# C130073F10Rik, RIKEN cDNA C130073F10 gene, Mus musculus

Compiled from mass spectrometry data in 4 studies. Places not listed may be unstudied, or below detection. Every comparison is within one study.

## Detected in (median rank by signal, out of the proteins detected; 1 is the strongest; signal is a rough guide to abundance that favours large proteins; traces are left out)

  LM3 cells; rank 1600 of 5800 (1 study)
  morula; rank 1900 of 3300 (1 study)
  embryonic stem cells; rank 3100 of 6100 (2 studies, 1800 to 4500)

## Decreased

  48 h of epiblast-like cell induction vs untreated — mouse embryonic stem cells (E14TG2a) differentiated towards epiblast-like cells — 2.6x (n=4)
  72 h of epiblast-like cell induction vs untreated — mouse embryonic stem cells (E14TG2a) differentiated towards epiblast-like cells — 2.4x (n=4)